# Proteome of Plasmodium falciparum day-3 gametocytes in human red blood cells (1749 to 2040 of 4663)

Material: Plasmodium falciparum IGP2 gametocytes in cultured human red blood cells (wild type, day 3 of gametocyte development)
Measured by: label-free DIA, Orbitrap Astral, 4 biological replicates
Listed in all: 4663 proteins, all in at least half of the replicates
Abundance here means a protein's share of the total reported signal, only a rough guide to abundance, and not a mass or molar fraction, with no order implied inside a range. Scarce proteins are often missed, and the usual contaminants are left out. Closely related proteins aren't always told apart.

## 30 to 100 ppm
ABCB6 ABC transporter ATM1 [Q8IDH9]
CERLI1 Rhoptry surface protein CERLI1 [O96188]
FP2A Falcipain-2a [Q8I6U4]
GPI8 GPI-anchor transamidase [Q8II76]
LSM4 U6 snRNA-associated Sm-like protein LSm4 [Q8IIT3]
MAL13P1.304 Uncharacterized protein MAL13P1.304 [Q8ID94]
PF08_0048 Probable ATP-dependent helicase PF08_0048 [C0H4W3]
PF14_0089 Uncharacterized protein PF3D7_1409200 [Q8IM04]
PF3D7_0107800 Double-strand break repair protein MRE11 [A0A143ZUM0]
PF3D7_0108400.1 Mitochondrial carrier protein, putative [B9ZSI7]
PF3D7_0108500 ELM2 domain-containing protein [Q8I257]
PF3D7_0109100 LCCL domain-containing protein [Q8I252]
PF3D7_0111300 P-loop containing nucleoside triphosphate hydrolase, putative [Q8I233]
PF3D7_0111500 UMP-CMP kinase, putative [Q8I231]
PF3D7_0201500 Exported protein (Hyp9) [O96120]
PF3D7_0203700 Protein MAK16, putative [A0A143ZWE8]
PF3D7_0206700 Adenylosuccinate lyase [Q7KWJ4]
PF3D7_0211500 GAF domain-related protein, putative [O96195]
PF3D7_0212100 Transcription factor with AP2 domain(S) [O96201]
PF3D7_0213300 Uncharacterized protein [C6S3B6]
PF3D7_0216000 DEAD/DEAH box helicase, putative [O96239]
PF3D7_0216100 Uncharacterized protein [C6S3B7]
PF3D7_0220100 DnaJ protein, putative [O96276]
PF3D7_0220600 Exported protein (Hyp9) [O96278]
PF3D7_0304500 1-cys-glutaredoxin-like protein-1 [O97232]
PF3D7_0306100 Uncharacterized protein [O97243]
PF3D7_0308000 DNA polymerase delta small subunit, putative [O77321]
PF3D7_0310400 N-acetylgalactosaminide beta-1,3-galactosyltransferase [O77361]
PF3D7_0310800 Uncharacterized protein [O77359]
PF3D7_0310900 Uncharacterized protein [O77357]
PF3D7_0313000 Uncharacterized protein [O77363]
PF3D7_0315500 Large ribosomal subunit protein uL29m [O97270]
PF3D7_0315800 Zinc finger protein, putative [O97273]
PF3D7_0321600 ATP-dependent RNA helicase DDX42, putative [O97290]
PF3D7_0322300 O-acyltransferase [O97295]
PF3D7_0323600 BSD domain-containing protein [O97305]
PF3D7_0323800 Uncharacterized protein [O97306]
PF3D7_0405500 Uncharacterized protein [Q8I1X4]
PF3D7_0407500 Mitochondrial carrier protein, putative [C0H498]
PF3D7_0410400 Exosome complex component RRP4 [Q9U0I4]
PF3D7_0410600 Hsp70 nucleotide exchange factor FES1 [Q9U0I2]
PF3D7_0412200 Uncharacterized protein [Q9U0G8]
PF3D7_0412300 Phosphopantothenoylcysteine synthetase, putative [Q9U0G7]
PF3D7_0414900 Armadillo-domain containing rhoptry protein [C0H4A5]
PF3D7_0415400 Coatomer subunit zeta [Q8I1T3]
PF3D7_0415700 Uncharacterized protein [Q8I1T0]
PF3D7_0416700 CDGSH iron-sulfur domain-containing protein, putative [C0H4A8]
PF3D7_0417000 Uncharacterized protein [Q8I1R8]
PF3D7_0417200 Bifunctional dihydrofolate reductase-thymidylate synthase [Q8I1R6]
PF3D7_0419200 Protein transport protein GOT1, putative [Q8I1P5]
PF3D7_0501900 Trafficking protein particle complex subunit 13 N-terminal domain-containing protein [Q8I481]
PF3D7_0502200 Protein Mpv17, putative [Q8I478]
PF3D7_0503500 Protein kinase, putative [Q8I466]
PF3D7_0504400 RNA helicase [Q8I457]
PF3D7_0505600 BCNT-C domain-containing protein [Q8I446]
PF3D7_0506000 Uncharacterized protein [Q8I442]
PF3D7_0512700 orotate phosphoribosyltransferase [Q8I3Y0]
PF3D7_0514200 Uncharacterized protein [Q8I3W5]
PF3D7_0516700 Ubiquitin carboxyl-terminal hydrolase 2, putative [Q8I3U1]
PF3D7_0518600 WD repeat-containing protein 26, putative [Q8I3S4]
PF3D7_0519600 Zinc finger protein, putative [Q8I3R4]
PF3D7_0522200 Transcription initiation factor TFIID subunit 10, putative [Q8I3P1]
PF3D7_0522400 Chorein N-terminal domain-containing protein [C0H4F8]
PF3D7_0524500 Uncharacterized protein [Q8I3M0]
PF3D7_0524900 tRNA 4-demethylwyosine synthase (AdoMet-dependent) [Q8I3L6]
PF3D7_0526800 Uncharacterized protein [Q8I3J7]
PF3D7_0527100 Ubiquitin-conjugating enzyme E2 N, putative [Q8I3J4]
PF3D7_0529900 RING zinc finger protein, putative [Q8I3G9]
PF3D7_0531200 Ribosomal protein S16, mitochondrial, putative [Q8I3F6]
PF3D7_0603000 SDE2-like domain-containing protein [C6KSN0]
PF3D7_0603900 Uncharacterized protein [C6KSN7]
PF3D7_0615000 Uncharacterized protein [C6KSZ1]
PF3D7_0615100 Enoyl-acyl carrier reductase [C6KSZ2]
PF3D7_0616000 pyridoxal kinase [C6KT01]
PF3D7_0616900 Uncharacterized protein [C6KT10]
PF3D7_0619500 Acyl-CoA synthetase [C6KT35]
PF3D7_0619900 Splicing factor 3A subunit 2, putative [C6KT39]
PF3D7_0622600 Cytochrome b-c1 complex subunit 9, putative [C0H4H6]
PF3D7_0622900 AP2 domain transcription factor AP2Tel [C6KT65]
PF3D7_0623500 Superoxide dismutase [Fe] [C6KT71]
PF3D7_0624800 Uncharacterized protein [C6KT84]
PF3D7_0626600 Uncharacterized protein [C6KTA2]
PF3D7_0627300 RING-type E3 ubiquitin transferase [C6KTA9]
PF3D7_0704600 HECT-type E3 ubiquitin transferase [C0H4K6]
PF3D7_0705500 phosphoinositide 5-phosphatase [Q8IC15]
PF3D7_0707200 Uncharacterized protein [C0H4L9]
PF3D7_0707600 Mediator of RNA polymerase II transcription subunit 10, putative [Q8IC13]
PF3D7_0707900 Ribosome biogenesis protein NSA2 homolog [Q8IC10]
PF3D7_0708500 Heat shock protein 86 family protein [Q8IC04]
PF3D7_0710200 Uncharacterized protein [Q8IBY8]
PF3D7_0710300 Phosphatidate cytidylyltransferase [C0H4M5]
PF3D7_0711200 Uncharacterized protein [Q8IBX8]
PF3D7_0715900 Cation diffusion facilitator family protein, putative [Q8IBU1]
PF3D7_0717600 Uncharacterized protein [A0A143ZVJ7]
PF3D7_0718700 Uncharacterized protein [Q8IBR4]
PF3D7_0719000 Uncharacterized protein [Q8IBR1]
PF3D7_0719200 non-specific serine/threonine protein kinase [C0H4N8]
PF3D7_0721400 Rhoptry protein, putative [Q8IBN7]
PF3D7_0721500 Uncharacterized protein [Q8IBN6]
PF3D7_0722600 U3 small nucleolar RNA-associated protein 7, putative [Q8IBM7]
PF3D7_0801800 Mannose-6-phosphate isomerase, putative [Q8IAL6]
PF3D7_0801900 Lysine-specific histone demethylase, putative [C0H4R0]
PF3D7_0802000 Glutamate dehydrogenase, putative [Q8IAM0]
PF3D7_0802400 Uncharacterized protein [Q8IAM4]
PF3D7_0803200 Filament assembling protein, putative [Q8IAN2]
PF3D7_0804000 Splicing factor Cactin [Q8IAN8]
PF3D7_0805700 non-specific serine/threonine protein kinase [C0H4R8]
PF3D7_0807900 tyrosine--tRNA ligase [Q8IAR7]
PF3D7_0815700 Ubiquitin [C0H4U7]
PF3D7_0815800 Vacuolar protein sorting-associated protein 9, putative [Q8IAZ5]
PF3D7_0816000 Ribosome assembly protein RRB1, putative [Q8IAZ7]
PF3D7_0816700 Trafficking protein particle complex subunit 2-like protein, putative [C0H4V0]
PF3D7_0821200 Uncharacterized protein [Q8IB46]
PF3D7_0822100 Mediator of RNA polymerase II transcription subunit 7 [Q8IB55]
PF3D7_0824200 Uncharacterized protein [C0H4X4]
PF3D7_0824900 Uncharacterized protein [Q8IB83]
PF3D7_0825900 Uncharacterized protein [Q8IB92]
PF3D7_0827300 Uncharacterized protein [Q8IBA5]
PF3D7_0828800 GPI-anchored micronemal antigen [Q8IBB9]
PF3D7_0829100 Coiled-coil domain-containing protein 124, putative [C0H4Y8]
PF3D7_0830600 Plasmodium RESA N-terminal domain-containing protein [Q8IBD2]
PF3D7_0831100 Surface-associated interspersed protein 8.1 (SURFIN 8.1) [C0H4Z4]
PF3D7_0900100 Erythrocyte membrane protein 1, PfEMP1 [Q8I3E5]
PF3D7_0917800 Uncharacterized protein [Q8I2X5]
PF3D7_0920700 CRAL/TRIO domain-containing protein, putative [Q8I2U6]
PF3D7_0920900 U4/U6 snRNA-associated-splicing factor, putative [Q8I2U4]
PF3D7_0921900 Uncharacterized protein [Q8I2T4]
PF3D7_0922600 Glutamine synthetase, putative [C0H551]
PF3D7_0922700 Pre-mRNA-splicing factor 18 [Q8I2S9]
PF3D7_0924100 Uncharacterized protein [Q8I2R6]
PF3D7_0924200 Heptatricopeptide repeat-containing protein, putative [Q8I2R5]
PF3D7_0924400 Uncharacterized protein [Q8I2R3]
PF3D7_0925500 Thioredoxin-like protein 2 [C0H561]
PF3D7_0925800 Armadillo repeat protein, putative [Q8I2Q1]
PF3D7_0928700 Uncharacterized protein [Q8I2M2]
PF3D7_0934100 DNA 5'-3' helicase [Q8I2H7]
PF3D7_1004200 WD repeat-containing protein, putative [Q8IJZ5]
PF3D7_1008100 Zinc finger protein, putative [Q8IJW2]
PF3D7_1009900 Heptatricopeptide repeat-containing protein, putative [Q8IJU6]
PF3D7_1011700 UV excision repair protein RAD23 [Q8IJS8]
PF3D7_1017000 DNA polymerase [Q7KQL4]
PF3D7_1017500 Myosin essential light chain ELC [Q8IJM4]
PF3D7_1018800 DUF155 domain-containing protein [Q8IJL4]
PF3D7_1019500.1 Uncharacterized protein [A0A143ZXG9]
PF3D7_1019600 PH domain-containing protein [Q8IJK6]
PF3D7_1019700 Uncharacterized protein [Q8IJK5]
PF3D7_1023700 Uncharacterized protein [Q8IJG8]
PF3D7_1027100 U3 small nucleolar ribonucleoprotein protein MPP10, putative [Q8IJD2]
PF3D7_1028300 rRNA-processing protein EBP2, putative [Q8IJC1]
PF3D7_1028500 Partial CSTF domain-containing protein, putative [Q8IJB9]
PF3D7_1028700 Merozoite TRAP-like protein [Q8IJB7]
PF3D7_1030500 26S proteasome regulatory subunit RPN9, putative [Q8IJA0]
PF3D7_1031500 RNA helicase [Q8IJ90]
PF3D7_1033500 WD repeat-containing protein 70, putative [Q8IJ73]
PF3D7_1035700 Duffy binding-like merozoite surface protein [Q8IJ52]
PF3D7_1037000 DNA-directed DNA polymerase [A0A143ZYZ7]
PF3D7_1104000 Phenylalanine--tRNA ligase beta subunit [Q8IIW2]
PF3D7_1104300 Uncharacterized protein [Q8IIV9]
PF3D7_1106700 DNA replication ATP-dependent helicase/nuclease DNA2, putative [Q8IIT6]
PF3D7_1107100 Nucleic acid binding protein, putative [Q8IIT2]
PF3D7_1107400 DNA repair protein RAD51 homolog [Q8IIS8]
PF3D7_1108000 IWS1-like protein, putative [Q8IIS2]
PF3D7_1111200 WW domain-containing protein [Q8IIQ0]
PF3D7_1111800 Peptidyl-prolyl cis-trans isomerase, putative [Q8IIP5]
PF3D7_1114100.2 Rhomboid-like protease [A0A143ZYK6]
PF3D7_1114700 non-specific serine/threonine protein kinase [Q8IIL5]
PF3D7_1116600 dolichyl-diphosphooligosaccharide--protein glycotransferase [Q8IIK0]
PF3D7_1118300 Insulinase, putative [Q8III5]
PF3D7_1120400 Alpha/beta hydrolase fold domain containing protein, putative [Q8IIG3]
PF3D7_1121000 Palmitoyltransferase [Q8IIF7]
PF3D7_1121800 Peptidase M16, putative [Q8IIE8]
PF3D7_1123100 Calcium-dependent protein kinase 7 [Q8IID2]
PF3D7_1126400 Mediator of RNA polymerase II transcription subunit 21, putative [Q8IIA0]
PF3D7_1131000 RNA-binding protein s1, putative [Q8II54]
PF3D7_1134700 DNA-directed RNA polymerase subunit beta [Q8II17]
PF3D7_1139200 VPS9 domain-containing protein, putative [Q8IHX3]
PF3D7_1140800 CID domain-containing protein [Q8IHV7]
PF3D7_1142300 Uncharacterized protein [Q8IHU2]
PF3D7_1143800 Oocyst capsule protein Cap93, putative [Q8IHS7]
PF3D7_1144600 Transcription initiation factor IIF subunit beta, putative [Q8IHS1]
PF3D7_1145800 DNA-directed RNA polymerase III subunit RPC3 [Q8IHR0]
PF3D7_1200500 Rifin [Q8I0E0]
PF3D7_1201500 GPN-loop GTPase 1 [Q8I630]
PF3D7_1205800 High mobility group protein B3, putative [Q8I5Y7]
PF3D7_1208000 Apicoplast ribosomal protein L29, putative [Q8I5W7]
PF3D7_1209000 Mago-binding protein, putative [Q8I5V8]
PF3D7_1212800 Succinate dehydrogenase [ubiquinone] iron-sulfur subunit, mitochondrial [Q8I5S5]
PF3D7_1213200 Mediator of RNA polymerase II transcription subunit 18, putative [Q8I5S3]
PF3D7_1216400 Uncharacterized protein [Q8I5P3]
PF3D7_1216900 DNA-binding chaperone, putative [Q8I5N9]
PF3D7_1220400 Debranching enzyme-associated ribonuclease, putative [Q8I5K9]
PF3D7_1224400 WD repeat-containing protein, putative [Q8I5H3]
PF3D7_1224600 Holocytochrome c-type synthase [Q8I5H1]
PF3D7_1226500 Heptatricopeptide repeat and RAP domain-containing protein, putative [Q8I5F2]
PF3D7_1229700 Uncharacterized protein [C6S3K8]
PF3D7_1233200.1 Uncharacterized protein [A0A144A0F7]
PF3D7_1237100 Uncharacterized protein [Q8I552]
PF3D7_1239600 hydroxyethylthiazole kinase [Q8I527]
PF3D7_1241400 RNA-binding protein, putative [Q8I515]
PF3D7_1242300 DUF7641 domain-containing protein [Q8I506]
PF3D7_1243800 WD repeat-containing protein 82, putative [Q8I4Z2]
PF3D7_1244700 Uncharacterized protein [Q8I4Y4]
PF3D7_1245400 50S ribosomal protein L3, mitochondrial, putative [Q8I4X7]
PF3D7_1245800 Epsin-like protein, putative [Q8I4X4]
PF3D7_1246600 Pre-mRNA-splicing factor CWC26, putative [Q8I4W6]
PF3D7_1250200 CSC1-like protein, putative [Q8I4T2]
PF3D7_1302900 Uncharacterized protein [Q8IET6]
PF3D7_1304200.1 Magnesium transporter [A0A143ZWJ6]
PF3D7_1305000 MCL1 domain-containing protein, putative [Q8IER6]
PF3D7_1305700 Uncharacterized protein [Q8IEQ8]
PF3D7_1308000 Uncharacterized protein [C0H5A5]
PF3D7_1308200 carbamoyl-phosphate synthase (ammonia) [Q8IEN3]
PF3D7_1312700 Uncharacterized protein [Q8IEJ5]
PF3D7_1313400 ATP-dependent RNA helicase [Q8IEH9]
PF3D7_1315300 Uncharacterized protein [Q8IEG2]
PF3D7_1317400 Zinc finger protein, putative [A0A5K1K928]
PF3D7_1322500 Palmitoyltransferase [Q8IE90]
PF3D7_1323900 Protein BCP1, putative [A0A5K1K8R6]
PF3D7_1324400 PRELI domain-containing protein, putative [Q8IE73]
PF3D7_1326900 KIF-binding protein [C0H5E2]
PF3D7_1329400 AMP deaminase [Q8IE53]
PF3D7_1329700 Apicoplast calcium binding protein 1 [A0A5K1K8W4]
PF3D7_1330300 DnaJ protein, putative [C0H5E9]
PF3D7_1330700 GPI transamidase subunit PIG-U, putative [A0A5K1K957]
PF3D7_1331100 DNA polymerase theta, putative [C0H5F0]
PF3D7_1332900 isoleucine--tRNA ligase [Q8IDZ9]
PF3D7_1333200 Ubiquitin-activating enzyme [Q8IDZ6]
PF3D7_1333400 AMMECR1 domain-containing protein [C0H5F2]
PF3D7_1333900 DNA2/NAM7 helicase-like C-terminal domain-containing protein [A0A5K1K9F2]
PF3D7_1334200 Chaperone binding protein, putative [A0A5K1K963]
PF3D7_1334800 MSP7-like protein [Q8IDY0]
PF3D7_1346500 Uncharacterized protein [A0A5K1K8P9]
PF3D7_1348700 Cilia- and flagella-associated protein 52 [A0A5K1K923]
PF3D7_1352000 GTP-binding protein, putative [A0A5K1K8H4]
PF3D7_1352200 U3 small nucleolar RNA-associated protein 15, putative [A0A5K1K8T1]
PF3D7_1356100 Uncharacterized protein [Q8IDE1]
PF3D7_1357400 DUF4211 domain-containing protein [A0A5K1K8N6]
PF3D7_1358500 Zinc finger protein, putative [Q8IDC0]
PF3D7_1359100 riboflavin kinase [Q8IDB3]
PF3D7_1359300 Exosome complex exonuclease RRP44 [Q8IDB6]
PF3D7_1360100 RNA-binding protein, putative [Q8IDA4]
PF3D7_1360300 Uncharacterized protein [A0A5K1K8P5]
PF3D7_1363400 Polyubiquitin binding protein, putative [A0A5K1K8W0]
PF3D7_1364400 Uncharacterized protein [A0A5K1K8L4]
PF3D7_1372000 Plasmodium RESA N-terminal domain-containing protein [C0H5M7]
PF3D7_1401200 Lipoprotein [Q8IM76]
PF3D7_1404100 Cytochrome c, putative [Q8IM53]
PF3D7_1405200 Trafficking protein particle complex subunit [Q8IM42]
PF3D7_1407500 Multifunctional methyltransferase subunit TRM112, putative [Q8IM19]
PF3D7_1408500 Uncharacterized protein [Q8IM11]
PF3D7_1409300 DNA damage-inducible protein 1, putative [Q8IM03]
PF3D7_1410100 Alpha/beta hydrolase, putative [Q8ILZ4]
PF3D7_1412700 AAA family ATPase, putative [Q8ILW7]
PF3D7_1414100 Zinc finger protein, putative [Q8ILV4]
PF3D7_1414600 mRNA guanylyltransferase [Q8I720]
PF3D7_1426900 Cytochrome b-c1 complex subunit 6 [Q8ILJ5]
PF3D7_1428900 Uncharacterized protein [Q8ILH5]
PF3D7_1429200 AP2 domain transcription factor AP2-O3, putative [Q8ILH2]
PF3D7_1433300 Chromatin assembly factor 1 P55 subunit, putative [Q8ILD0]
PF3D7_1437100 Rubredoxin-like domain-containing protein [Q8IL95]
PF3D7_1439000 Copper transport protein [Q8IL79]
PF3D7_1442700 Uncharacterized protein [Q8IL44]
PF3D7_1443700 Dephospho-CoA kinase, putative [Q8IL34]
PF3D7_1445100 histidine--tRNA ligase [Q8IL22]
PF3D7_1447200 Transcription initiation factor IIF subunit alpha [Q8IL00]
PF3D7_1451000 Uncharacterized protein [Q8IKW6]
PF3D7_1452200 Aminomethyltransferase, putative [Q8IKV4]
PF3D7_1452500 Syntaxin-6, putative [Q8IKV1]
PF3D7_1452700 U1 snRNP-associated protein, putative [Q8IKU9]
PF3D7_1454700 6-phosphogluconate dehydrogenase, decarboxylating [Q8IKT2]
PF3D7_1456500 SCD domain-containing protein [Q8IKR4]
PF3D7_1457500 Vacuolar protein sorting-associated protein 4 [Q8IKQ5]
PF3D7_1458300 Uncharacterized protein [Q8IKP8]
PF3D7_1458600 Zinc finger protein, putative [Q8IKP5]
PF3D7_1459100 GTP-binding protein, putative [Q8IKP0]
PF3D7_1462400 Uncharacterized protein [Q8IKL0]
PF3D7_1463300 DNA polymerase alpha subunit B [Q8IKK3]
PF3D7_1463900 EF-hand calcium-binding domain-containing protein, putative [Q8IKJ8]
PF3D7_1464200 Zinc finger protein, putative [Q8IKJ5]
PF3D7_1466400 AP2 domain transcription factor AP2-EXP [Q8IKH2]
PF3D7_1466600 Enkurin domain-containing protein, putative [Q8IKH1]
PF3D7_1471000 RNA 3'-terminal phosphate cyclase-like protein, putative [Q8I717]
PF3D7_1472800 HSP20-like chaperone, putative [Q8IKB0]
PF3D7_1473100 GTPase-activating protein, putative [Q8IKA7]
PF3D7_1475600 Bromodomain protein, putative [Q8IK82]
PF3D7_1476700 Lysophospholipase, putative [Q8IK69]
PFD0725c ATPase ASNA1 homolog [Q8I1T8]
PFF1365c Putative E3 ubiquitin-protein ligase protein PFF1365c [C6KTB7]
PFS38 Merozoite surface protein P38 [Q8I423]
SERA6 Serine-repeat antigen protein 6 [Q9TY96]
TRAPPC5 Trafficking protein particle complex subunit 5 [Q7KQM2]
YVH1 Dual specificity protein phosphatase YVH1 [O77334]